Title: PA14_01030 – Type VI secretion system tube protein Hcp, Pseudomonas aeruginosa [A0A0H2ZJ24]

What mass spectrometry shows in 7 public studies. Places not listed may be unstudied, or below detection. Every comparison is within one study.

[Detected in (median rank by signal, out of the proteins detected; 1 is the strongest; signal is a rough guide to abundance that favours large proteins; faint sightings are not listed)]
  cultured cells — #650 of 2500 (6 studies, 320 to 880)

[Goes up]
  6 h vs 1 h of growth [Pseudomonas aeruginosa PA14 liquid cultures]: 1.7× (n=4)

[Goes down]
  10 µM calprotectin vs untreated [Pseudomonas aeruginosa PA14 cells grown in metal-replete chemically defined medium]: 2× (n=5)
  nutrient-replete growth vs 48 h nitrogen starvation [Pseudomonas aeruginosa UCBPP-PA14 cells in MOPS minimal medium]: 1.6× (n=4)